**Bacteroides thetaiotaomicron BT_2212, Magnesium chelatase, subunit I, putative ATPase**

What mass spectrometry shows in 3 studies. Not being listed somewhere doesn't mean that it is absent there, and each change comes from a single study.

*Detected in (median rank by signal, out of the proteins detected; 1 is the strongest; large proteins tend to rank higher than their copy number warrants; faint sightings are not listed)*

• cultured cells [#720 of 2000 (3 studies, 650 to 920)]
• cultured cells (Bacteroides thetaiotaomicron with Agathobacter rectalis) [#910 of 2000 (1 study)]

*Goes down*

• whole cells of Bacteroides thetaiotaomicron VPI-5482; BT1221 (G6PDH) deletion vs wild type: 2.2-fold (n=6)